## Saccharomyces cerevisiae ENT1 – Epsin-1

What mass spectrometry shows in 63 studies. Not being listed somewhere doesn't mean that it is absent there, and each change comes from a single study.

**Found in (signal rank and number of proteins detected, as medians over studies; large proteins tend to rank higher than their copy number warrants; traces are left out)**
- cultured cells: rank 1600 of 3500 (56 studies, middle half 1300 to 1900)

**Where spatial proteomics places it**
- actin-associated: yeast cells
- actin cytoskeleton: yeast cells

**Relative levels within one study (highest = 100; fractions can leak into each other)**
- fractions of cultured cells: 30 kDa filter retentate 100, 50 kDa filter retentate 55, 100 kDa filter retentate 39

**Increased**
- whi2 deletion vs wild type, in Saccharomyces cerevisiae P1 strain colonies grown 4 days on GMA medium: 1.5-fold (n=3)
- psr1 psr2 double deletion vs wild type, in Saccharomyces cerevisiae P1 strain colonies grown 4 days on GMA medium: 1.8-fold (n=3)
- 37 °C for 60 min vs 25 °C, Hsf1-depleted Msn2/4-deleted cells, in Saccharomyces cerevisiae cells: 1.9-fold (n=3)
- Hsf1 depletion with Msn2/Msn4 deletion vs wild type, at 37 °C for 60 min, in Saccharomyces cerevisiae cells: 2-fold (n=2)
- 42 °C for 30 min vs 25 °C, Hsf1-depleted Msn2/4-deleted cells, in Saccharomyces cerevisiae anchor-away strain cells: 2-fold (n=3)
- desiccated and rehydrated soluble fraction vs total lysate, in clarified lysate of Saccharomyces cerevisiae BY4742 cells from log-phase culture: 1.9-fold (n=3)

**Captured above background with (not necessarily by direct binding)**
- eGFP-Atg8 pull-down (wild-type Ede1) vs untagged control, in anti-GFP pull-downs from rapamycin-treated Saccharomyces cerevisiae cells: 13-fold (n=4)
- eGFP-Atg8 pull-down vs untagged control, in anti-GFP pull-downs from rapamycin-treated Saccharomyces cerevisiae cells: quantified only in eGFP-Atg8 bait (n=4)

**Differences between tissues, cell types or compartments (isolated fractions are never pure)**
- Elo3-isolated ER membranes vs whole cell lysate, in Saccharomyces cerevisiae cells expressing Elo3 bait grown in SCD complete medium: 2.4-fold lower (n=3)
- Rtn1-isolated ER membranes vs whole cell lysate, in Saccharomyces cerevisiae cells expressing Rtn1 bait grown in SCD complete medium: 2.1-fold lower (n=3)

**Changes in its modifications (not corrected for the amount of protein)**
- S163 phosphorylation (Q12518): nitrogen starvation vs exponential growth, wild type, in Saccharomyces cerevisiae wild-type cells grown in synthetic dextrose complete medium: 1.8-fold higher (n=6)
- S163 phosphorylation (Q12518): starvation vs exponential growth, in Saccharomyces cerevisiae BY4741 cells: 2.2-fold lower (n=2)
- S175 phosphorylation (Q12518): nitrogen starvation vs exponential growth, wild type, in Saccharomyces cerevisiae wild-type cells grown in synthetic dextrose complete medium: 1.7-fold higher (n=6)
- S175 and/or T180 phosphorylation (Q12518): 8 days of starvation vs exponential growth, both untreated, in Saccharomyces cerevisiae cells grown in SD medium: 2.4-fold lower (n=3)
- S175 and/or T180 phosphorylation (Q12518): heat shock vs exponential growth, both untreated, in Saccharomyces cerevisiae cells grown in SD medium: 2.1-fold lower (n=3)
- S18 phosphorylation (Q12518): 8 days of starvation vs exponential growth, both untreated, in Saccharomyces cerevisiae cells grown in SD medium: quantified only in day 8 untreated (n=3)
- S328 phosphorylation (Q12518): 8 days of starvation vs exponential growth, both untreated, in Saccharomyces cerevisiae cells grown in SD medium: 9.2-fold lower (n=3)
- S328 phosphorylation (Q12518): heat shock vs exponential growth, both untreated, in Saccharomyces cerevisiae cells grown in SD medium: 7.7-fold lower (n=3)
- S328 phosphorylation (Q12518): starvation vs exponential growth, in Saccharomyces cerevisiae BY4741 cells: 10-fold lower (n=2)
- T346 phosphorylation (Q12518): starvation vs exponential growth, in Saccharomyces cerevisiae BY4741 cells: 6.2-fold higher (n=2)
- T364 phosphorylation (Q12518): starvation vs exponential growth, in Saccharomyces cerevisiae BY4741 cells: 6.6-fold higher (n=2)
- T366 phosphorylation (Q12518): starvation vs exponential growth, in Saccharomyces cerevisiae BY4741 cells: 4.3-fold higher (n=2)
- T384 phosphorylation (Q12518): starvation vs exponential growth, in Saccharomyces cerevisiae BY4741 cells: 2.7-fold higher (n=2)
- T386 phosphorylation (Q12518): PKA inhibitor vs untreated, in exponential growth, in Saccharomyces cerevisiae cells grown in SD medium: 2.4-fold lower (n=3)
- T386 phosphorylation (Q12518): 8 days of starvation vs exponential growth, both untreated, in Saccharomyces cerevisiae cells grown in SD medium: quantified only in exponential untreated (n=3)
- T386 phosphorylation (Q12518): heat shock vs exponential growth, both untreated, in Saccharomyces cerevisiae cells grown in SD medium: 2.1-fold lower (n=3)
- T386 phosphorylation (Q12518): starvation vs exponential growth, in Saccharomyces cerevisiae BY4741 cells: 4-fold higher (n=2)
- T388 phosphorylation (Q12518): 8 days of starvation vs exponential growth, both untreated, in Saccharomyces cerevisiae cells grown in SD medium: 3.8-fold lower (n=3)
- T395 phosphorylation (Q12518): starvation vs exponential growth, in Saccharomyces cerevisiae BY4741 cells: 5-fold higher (n=2)